## LOC102162880, Pre-mRNA-splicing factor ISY1 homolog in Sus scrofa

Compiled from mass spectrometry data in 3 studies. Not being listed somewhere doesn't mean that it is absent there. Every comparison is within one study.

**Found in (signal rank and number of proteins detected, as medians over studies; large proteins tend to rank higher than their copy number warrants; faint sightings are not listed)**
- cecum; no. 2400 of 3500 (1 study)
- pancreas; no. 3400 of 6000 (1 study)
- endometrium; no. 3200 of 5100 (1 study)